Sus scrofa Parvin alpha (PARVA)

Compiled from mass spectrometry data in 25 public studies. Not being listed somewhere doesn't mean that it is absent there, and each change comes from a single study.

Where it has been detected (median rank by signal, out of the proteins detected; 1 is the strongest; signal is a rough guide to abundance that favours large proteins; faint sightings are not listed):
  artery: no. 140 of 2100 (1 study)
  lung: no. 400 of 4600 (1 study)
  lung lower lobe: no. 350 of 3200 (1 study)
  lung upper lobe: no. 340 of 2900 (1 study)
  lung: no. 460 of 4200 (2 studies, 420 to 500)
  skeletal muscle: no. 480 of 3000 (1 study)
  jejunum (Sus scrofa domesticus with Porcine epidemic diarrhea virus): no. 320 of 1300 (1 study)
  jejunum: no. 360 of 1300 (1 study)
  kidney: no. 610 of 3300 (1 study)
  endometrium: no. 1100 of 5100 (1 study)
  breast: no. 710 of 2200 (1 study)
  pituitary gland: no. 1300 of 6400 (1 study)
  right atrium: no. 1200 of 5200 (1 study)
  heart: no. 880 of 2400 (1 study)
  left atrium: no. 1300 of 5200 (1 study)
  glomerulus: no. 680 of 1400 (1 study)
  anterior pituitary cells: no. 1500 of 6400 (1 study)
  left ventricle: no. 1500 of 5000 (1 study)
  granulosa cells: no. 1400 of 4300 (1 study)
  right ventricle: no. 1500 of 5000 (1 study)
  heart left ventricle: no. 1100 of 2400 (2 studies, 900 to 1300)
  airway leukocytes: no. 1200 of 2400 (1 study)
  longissimus dorsi muscle: no. 1800 of 5100 (1 study)
  liver: no. 2000 of 5600 (1 study)
  stomach pylorus: no. 1500 of 3000 (1 study)
  pancreatic ductal organoids: no. 2600 of 8300 (1 study)
  distal colon: no. 1700 of 3200 (1 study)
  pancreas: no. 2600 of 6500 (2 studies, 2100 to 3000)
  stomach fundus: no. 1600 of 2400 (1 study)
  cecum: no. 2000 of 3500 (1 study)
  duodenum: no. 2100 of 3500 (1 study)
  cerebral cortex: no. 2500 of 4600 (1 study)
  proximal colon: no. 2300 of 3500 (1 study)
  ileum: no. 2200 of 3300 (1 study)
  caudate nucleus: no. 3000 of 5100 (1 study)

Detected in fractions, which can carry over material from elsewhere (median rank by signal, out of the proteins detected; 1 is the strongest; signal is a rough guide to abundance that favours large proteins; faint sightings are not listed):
  stomach, decellularized extracellular matrix: no. 100 of 660 (1 study)
  artery, decellularized extracellular matrix: no. 260 of 2400 (1 study)

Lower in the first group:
  longissimus dorsi muscle of large-body Lijiang pigs; 6 months vs 0 months old, large-body Lijiang pigs: 1.9x (n=3)